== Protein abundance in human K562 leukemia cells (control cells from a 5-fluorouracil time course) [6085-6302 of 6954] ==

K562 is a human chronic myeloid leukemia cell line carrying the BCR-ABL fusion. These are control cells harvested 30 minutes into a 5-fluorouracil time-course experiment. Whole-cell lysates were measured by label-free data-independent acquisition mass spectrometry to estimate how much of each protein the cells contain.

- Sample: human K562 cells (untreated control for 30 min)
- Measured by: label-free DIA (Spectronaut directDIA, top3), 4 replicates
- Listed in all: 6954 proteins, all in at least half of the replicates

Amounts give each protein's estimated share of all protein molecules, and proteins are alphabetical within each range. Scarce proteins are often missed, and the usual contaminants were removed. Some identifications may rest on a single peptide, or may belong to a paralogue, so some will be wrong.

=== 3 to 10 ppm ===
- Monoacylglycerol lipase ABHD6 (ABHD6)
- Acyl-coenzyme A thioesterase 8 (ACOT8)
- Agrin (AGRN)
- Transcription factor Gibbin (AHDC1)
- AP-4 complex subunit mu-1 (AP4M1)
- Apolipoprotein L1 (APOL1)
- Rho GTPase-activating protein 15 (ARHGAP15)
- Rho GTPase-activating protein 45 (ARHGAP45)
- cAMP-regulated phosphoprotein 19 (ARPP19)
- Arrestin domain-containing protein 1 (ARRDC1)
- Cell death regulator Aven (AVEN)
- Bcl2-associated agonist of cell death (BAD)
- Biogenesis of lysosome-related organelles complex 1 subunit 6 (BLOC1S6)
- BCL2/adenovirus E1B 19 kDa protein-interacting protein 3 (BNIP3)
- Uncharacterized protein C1orf50 (C1orf50)
- Uncharacterized protein C9orf50 (C9orf50)
- Calpain small subunit 2 (CAPNS2)
- Protein CASC3 (CASC3)
- CD99 antigen-like protein 2 (CD99L2)
- DNA replication factor Cdt1 (CDT1)
- Centromere protein X (CENPX)
- Centrosomal protein of 72 kDa (CEP72)
- Ceramide synthase 1 (CERS1)
- Carbohydrate sulfotransferase 11 (CHST11)
- Coenzyme Q-binding protein COQ10 homolog A, mitochondrial (COQ10A)
- Cytochrome P450 2S1 (CYP2S1)
- C-myc promoter-binding protein (DENND4A)
- Disco-interacting protein 2 homolog A (DIP2A)
- Protein DOP1B (DOP1B)
- D-aminoacyl-tRNA deacylase 2 (DTD2)
- RNA/RNP complex-1-interacting phosphatase (DUSP11)
- Segment polarity protein dishevelled homolog DVL-2 (DVL2)
- EEF1A lysine methyltransferase 1 (EEF1AKMT1)
- EEF1A lysine methyltransferase 4 (EEF1AKMT4)
- Epidermal growth factor-like protein 7 (EGFL7)
- Glutamate-rich protein 1 (ERICH1)
- Myelin-associated neurite-outgrowth inhibitor (FAM168B)
- Protein FAM193A (FAM193A)
- Fatty acyl-CoA reductase 2 (FAR2)
- F-box/LRR-repeat protein 8 (FBXL8)
- F-box only protein 38 (FBXO38)
- F-box only protein 42 (FBXO42)
- Protein FRA10AC1 (FRA10AC1)
- Furin (FURIN)
- GATA zinc finger domain-containing protein 1 (GATAD1)
- Non-lysosomal glucosylceramidase (GBA2)
- Glutathione hydrolase 7 (GGT7)
- GEM-interacting protein (GMIP)
- G protein-regulated inducer of neurite outgrowth 1 (GPRIN1)
- Host cell factor 2 (HCFC2)
- Homeobox and leucine zipper protein Homez (HOMEZ)
- Homologous recombination OB-fold protein (HROB)
- Intercellular adhesion molecule 5 (ICAM5)
- Zinc finger protein Aiolos (IKZF3)
- Interleukin-21 (IL21)
- Integrator complex subunit 15 (INTS15)
- Probable JmjC domain-containing histone demethylation protein 2C (JMJD1C)
- BTB/POZ domain-containing adapter for CUL3-mediated RhoA degradation protein 3 (KCTD10)
- Lysine-specific demethylase 4A (KDM4A)
- Inactive histone-lysine N-methyltransferase 2E (KMT2E)
- Repressor of RNA polymerase III transcription MAF1 homolog (MAF1)
- Mucosa-associated lymphoid tissue lymphoma translocation protein 1 (MALT1)
- tRNA N(3)-cytidine methyltransferase METTL8, mitochondrial (METTL8)
- RNA-binding protein MEX3A (MEX3A/MEX3C/MEX3B/…)
- Major facilitator superfamily domain-containing protein 8 (MFSD8)
- Mesoderm induction early response protein 3 (MIER3)
- Misshapen-like kinase 1 (MINK1)
- Cyanocobalamin reductase / alkylcobalamin dealkylase (MMACHC)
- MOB kinase activator 3A (MOB3A)
- MRN complex-interacting protein (MRNIP)
- Transcription termination factor 4, mitochondrial (MTERF4)
- Myosin light chain kinase 3 (MYLK3)
- N-alpha-acetyltransferase 11 (NAA11)
- Neuronal calcium sensor 1 (NCS1)
- Serine/threonine-protein kinase Nek2 (NEK2)
- NF-kappa-B inhibitor-interacting Ras-like protein 2 (NKIRAS2)
- Nucleoside diphosphate kinase, mitochondrial (NME4)
- BOS complex subunit NOMO1 (NOMO1)
- ORC ubiquitin ligase 1 (OBI1)
- Metalloendopeptidase OMA1, mitochondrial (OMA1)
- Olfactory receptor 51A7 (OR51A7)
- Calcium release-activated calcium channel protein 1 (ORAI1)
- P2X purinoceptor 4 (P2RX4)
- Paralemmin-1 (PALM)
- Pecanex-like protein 3 (PCNX3)
- All trans-polyprenyl-diphosphate synthase PDSS2 (PDSS2)
- Plasmanylethanolamine desaturase 1 (PEDS1)
- PHD finger protein 14 (PHF14)
- PHD finger protein 20-like protein 1 (PHF20L1)
- PHD finger protein 21A (PHF21A)
- Phosphatidylinositol N-acetylglucosaminyltransferase subunit Q (PIGQ)
- Plakophilin-4 (PKP4)
- PMS1 protein homolog 1 (PMS1)
- Protein O-linked-mannose beta-1,4-N-acetylglucosaminyltransferase 2 (POMGNT2)
- Protein O-mannosyl-transferase 1 (POMT1)
- Phosphopantothenoylcysteine decarboxylase (PPCDC)
- Liprin-alpha-3 (PPFIA3)
- E3 ubiquitin-protein ligase PPP1R11 (PPP1R11)
- cAMP-dependent protein kinase type I-beta regulatory subunit (PRKAR1B)
- Serine/threonine-protein kinase D3 (PRKD3)
- Peroxiredoxin-like 2C (PRXL2C)
- Securin (PTTG1)
- Rab11 family-interacting protein 4 (RAB11FIP4)
- DNA repair protein RAD51 homolog 2 (RAD51B)
- Arginine-glutamic acid dipeptide repeats protein (RERE)
- 2-5A-dependent ribonuclease (RNASEL)
- E3 ubiquitin ligase RNF121 (RNF121)
- E3 ubiquitin-protein ligase RNF169 (RNF169)
- E3 ubiquitin-protein ligase RNF34 (RNF34)
- Sodium channel and clathrin linker 1 (SCLT1)
- Selenocysteine insertion sequence-binding protein 2 (SECISBP2)
- Sentrin-specific protease 6 (SENP6)
- Sentrin-specific protease 7 (SENP7)
- Paired amphipathic helix protein Sin3b (SIN3B)
- SIN3-HDAC complex-associated factor (SINHCAF)
- Long-chain fatty acid transport protein 6 (SLC27A6)
- Zinc transporter ZIP10 (SLC39A10)
- Sorting nexin-13 (SNX13)
- SLIT-ROBO Rho GTPase-activating protein 1 (SRGAP1)
- CST complex subunit STN1 (STN1)
- Sulfotransferase 1A1 (SULT1A1/SULT1A2)
- Transcription factor SPT20 homolog (SUPT20H)
- Tyrosine-protein kinase SYK (SYK)
- Transcriptional adapter 2-beta (TADA2B)
- Transcription initiation factor TFIID subunit 11 (TAF11)
- Transcription initiation factor TFIID subunit 13 (TAF13)
- TBC1 domain family member 10A (TBC1D10A)
- TBC1 domain family member 7 (TBC1D7)
- Transcription factor 4 (TCF4)
- Transcriptional enhancer factor TEF-5 (TEAD3)
- Transmembrane protein 205 (TMEM205)
- Transmembrane protein 222 (TMEM222)
- Transmembrane protein 237 (TMEM237)
- Transmembrane protein 242 (TMEM242)
- Meckelin (TMEM67)
- TNFAIP3-interacting protein 2 (TNIP2)
- TNF receptor-associated factor 4 (TRAF4)
- Tripartite motif-containing protein 14 (TRIM14)
- tRNA selenocysteine 1-associated protein 1 (TRNAU1AP)
- Ubiquitin-conjugating enzyme E2 B (UBE2B)
- UbiA prenyltransferase domain-containing protein 1 (UBIAD1)
- Ceramide glucosyltransferase (UGCG)
- WAS protein family homolog 6 (WASH6P)
- Zinc finger and BTB domain-containing protein 9 (ZBTB9)
- Zinc fingers and homeoboxes protein 1 (ZHX1)
- Zinc finger protein 277 (ZNF277)
- Zinc finger protein 280C (ZNF280C)
- Zinc finger protein 511 (ZNF511)
- Zinc finger protein 592 (ZNF592)
- E3 ubiquitin-protein ligase ZNRF1 (ZNRF1)

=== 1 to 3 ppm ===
- Disintegrin and metalloproteinase domain-containing protein 15 (ADAM15)
- AP-5 complex subunit beta-1 (AP5B1)
- Putative Polycomb group protein ASXL2 (ASXL2)
- Cyclic AMP-dependent transcription factor ATF-6 alpha (ATF6)
- Sodium/potassium-transporting ATPase subunit alpha-4 (ATP1A4)
- BET1-like protein (BET1L)
- Coiled-coil domain-containing protein 85C (CCDC85C)
- Cell division cycle-associated 7-like protein (CDCA7L)
- Cyclin-dependent kinase 2-associated protein 1 (CDK2AP1)
- Centromere protein O (CENPO)
- CDGSH iron-sulfur domain-containing protein 3, mitochondrial (CISD3)
- Protein cordon-bleu (COBL)
- DNA-directed RNA polymerase III subunit RPC9 (CRCP)
- Casein kinase I isoform epsilon (CSNK1E)
- Epithelial discoidin domain-containing receptor 1 (DDR1)
- EH domain-binding protein 1 (EHBP1)
- DNA excision repair protein ERCC-1 (ERCC1)
- Protein FAM76A (FAM76A)
- D-glucuronyl C5-epimerase (GLCE)
- N-acetylglucosamine-1-phosphotransferase subunits alpha/beta (GNPTAB)
- BLOC-2 complex member HPS6 (HPS6)
- SOSS complex subunit C (INIP)
- GTPase KRas (KRAS)
- Laminin subunit alpha-2 (LAMA2)
- Phosphatidate phosphatase LPIN1 (LPIN1)
- Phosphatidate phosphatase LPIN2 (LPIN2)
- MAP kinase-activating death domain protein (MADD)
- Methyl-CpG-binding domain protein 4 (MBD4)
- Methylmalonyl-CoA epimerase, mitochondrial (MCEE)
- Protein MCM10 homolog (MCM10)
- Vacuolar fusion protein MON1 homolog A (MON1A)
- Mitochondrial ribosome-associated GTPase 1 (MTG1)
- Mitochondrial ribosome-associated GTPase 2 (MTG2)
- Neuralized-like protein 4 (NEURL4)
- FMR1-interacting protein NUFIP1 (NUFIP1)
- Programmed cell death protein 7 (PDCD7)
- 6-phosphofructo-2-kinase/fructose-2,6-bisphosphatase 3 (PFKFB3)
- Phagosome assembly factor 1 (PHAF1)
- Putative postmeiotic segregation increased 2-like protein 11 (PMS2P11)
- Centrosomal protein POC5 (POC5)
- Ribonuclease P/MRP protein subunit POP5 (POP5)
- Phosphopantothenate--cysteine ligase (PPCS)
- PR domain zinc finger protein 2 (PRDM2)
- PRKR-interacting protein 1 (PRKRIP1)
- Ras-related protein Rab-2B (RAB2B)
- Ral GTPase-activating protein subunit beta (RALGAPB)
- Rho family-interacting cell polarization regulator 2 (RIPOR2)
- RING finger protein 141 (RNF141)
- Protein SCAI (SCAI)
- Septin-4 (SEPTIN4)
- Endophilin-A3 (SH3GL3)
- SUMO-interacting motif-containing protein 1 (SIMC1)
- Sodium-dependent phosphate transporter 1 (SLC20A1)
- Long-chain fatty acid transport protein 3 (SLC27A3)
- Sodium-coupled neutral amino acid symporter 2 (SLC38A2)
- Sodium bicarbonate cotransporter 3 (SLC4A7)
- Spindlin interactor and repressor of chromatin-binding protein (SPINDOC)
- Protein SREK1IP1 (SREK1IP1)
- Transcription initiation factor TFIID subunit 8 (TAF8)
- TLC domain-containing protein 3A (TLCD3A)
- Tripartite motif-containing protein 5 (TRIM5)
- Alpha-tocopherol transfer protein-like (TTPAL)
- WD repeat domain phosphoinositide-interacting protein 4 (WDR45)
- WD repeat-containing protein 47 (WDR47)
- Zinc finger protein with KRAB and SCAN domains 8 (ZKSCAN8)
- Zinc finger MYND domain-containing protein 11 (ZMYND11)
- Zinc finger protein 281 (ZNF281)
- Zinc finger protein 512B (ZNF512B)